Title: Ppa2 inorganic diphosphatase in Rattus norvegicus [D4A830]

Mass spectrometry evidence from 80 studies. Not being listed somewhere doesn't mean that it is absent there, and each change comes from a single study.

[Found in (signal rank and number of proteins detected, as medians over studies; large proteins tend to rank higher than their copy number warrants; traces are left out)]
  right ventricle — rank 360 of 5300 (1 study)
  kidney tubules — rank 390 of 5900 (1 study)
  left ventricle — rank 400 of 5400 (1 study)
  right atrium — rank 520 of 5700 (1 study)
  heart left ventricle — rank 400 of 3300 (5 studies, 310 to 1500)
  kidney — rank 570 of 6200 (4 studies, 390 to 780)
  left atrium — rank 570 of 5600 (1 study)
  heart — rank 440 of 3200 (10 studies, middle half 410 to 540)
  liver — rank 520 of 3600 (8 studies, middle half 390 to 830)
  glomerulus — rank 700 of 6200 (1 study)
  cerebellar white matter — rank 770 of 4900 (1 study)
  atrial cardiomyocytes — rank 760 of 4400 (1 study)
  cerebellum molecular layer — rank 840 of 5100 (1 study)
  medial amygdala — rank 950 of 4500 (1 study)
  frontal cortex — rank 1200 of 5800 (2 studies, 900 to 1400)
  spinal cord — rank 1300 of 6700 (2 studies, 450 to 2100)
  primary hepatocytes — rank 810 of 2200 (1 study)
  neurointermediate lobe of pituitary — rank 1500 of 7400 (2 studies, 1400 to 1600)
  cardiomyocytes — rank 1100 of 4000 (3 studies, 1100 to 1500)
  visual cortex — rank 790 of 1900 (1 study)
  neocortex — rank 1100 of 3300 (1 study)
  hippocampus — rank 1200 of 4400 (9 studies, middle half 1100 to 1400)
  cortical neurons — rank 1400 of 4700 (1 study)
  cochlea — rank 910 of 2000 (1 study)
  INS-1 cells — rank 1500 of 5000 (1 study)
  ovary — rank 1000 of 2400 (1 study)
  trigeminal ganglion — rank 1500 of 4800 (1 study)
  R28 cells — rank 1400 of 4200 (1 study)
  colon — rank 940 of 1800 (1 study)
  plantaris muscle — rank 760 of 1100 (1 study)
  brain — rank 1300 of 3300 (5 studies, 690 to 1700)
  submandibular gland — rank 1600 of 4700 (1 study)
  cerebral cortex — rank 1500 of 3900 (1 study)
  nucleus accumbens — rank 1900 of 5900 (2 studies, 1200 to 2600)
  lung — rank 2200 of 7600 (2 studies, 1900 to 2600)
  RCS cells — rank 1600 of 3400 (1 study)
  medial prefrontal cortex — rank 1800 of 4500 (1 study)
  spinal dorsal horn — rank 1100 of 1700 (1 study)
  primitive heart tube — rank 2400 of 7100 (1 study)
  cultured neuronal cells — rank 2300 of 6300 (1 study)
  thymus — rank 1800 of 3800 (1 study)
  skeletal muscle — rank 1800 of 3400 (1 study)
  INS-1E cells — rank 3200 of 10000 (1 study)
  cardiomyocyte-neuron co-culture — rank 1600 of 2500 (1 study)
  bone marrow mesenchymal stromal cells — rank 2800 of 7300 (1 study)
  NR8383 cells — rank 2600 of 6000 (1 study)
  heart primordium — rank 2900 of 7200 (1 study)
  oligodendrocyte precursor cells — rank 2000 of 3400 (1 study)
  prostate — rank 2400 of 3900 (1 study)
  Sertoli cells — rank 2600 of 4400 (1 study)
  testis — rank 3000 of 5600 (1 study)

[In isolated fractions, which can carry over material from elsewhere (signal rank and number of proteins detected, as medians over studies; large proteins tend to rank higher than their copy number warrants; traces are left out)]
  juxtamedullary renal cortex, depleted of abundant proteins — rank 220 of 1500 (1 study)
  outer renal cortex, depleted of abundant proteins — rank 230 of 1500 (1 study)
  hippocampus, synaptoneurosomes — rank 690 of 3800 (1 study)
  right ventricle, mitochondria — rank 560 of 2500 (1 study)
  frontal cortex, synaptosomes — rank 1000 of 6700 (1 study)
  INS-1E cells, membranes — rank 2600 of 9300 (1 study)

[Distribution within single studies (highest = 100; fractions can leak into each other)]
  right ventricle 100, left ventricle 84, right atrium 50, left atrium 46
  kidney 100, skeletal muscle 24, lung 15, testis 12
  fractions of INS-1E cells: membranes 100, whole 84, cytoplasm 35, nucleus 22

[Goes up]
  3 days of differentiation vs undifferentiated myoblasts [membrane-enriched fraction of rat L6 myoblast cell line differentiated into myotubes]: 1.6x (n=3)
  7-day myotubes vs undifferentiated myoblasts [membrane-enriched fraction of rat L6 myoblast cell line differentiated into myotubes]: 1.9x (n=3)

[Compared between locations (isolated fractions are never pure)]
  brain vs liver [Rattus norvegicus]: 1.9x lower (n=3)
  cardiac fibroblasts vs cardiomyocytes [Rattus norvegicus]: 1.9x lower (n=3)
  cytoplasm vs total lysate [Rattus norvegicus INS-1E cells]: 3.1x lower (n=3)
  nucleus vs total lysate [Rattus norvegicus INS-1E cells]: 3.9x lower (n=3)
  tubules vs glomeruli, after ex vivo perifusion [Rattus norvegicus]: 2.2x higher (n=3)
  left atrium vs left ventricle [heart tissue of rats]: 1.8x lower (n=3)
  lung vs kidney [Rattus norvegicus]: 7.3x lower (n=4)
  right atrium vs right ventricle [heart tissue of rats]: 2x lower (n=3)
  leg muscle vs kidney [Rattus norvegicus]: 3.8x lower (n=4)
  testis vs kidney [Rattus norvegicus]: 7.7x lower (n=4)
  testis vs liver [Rattus norvegicus]: 3.9x lower (n=3)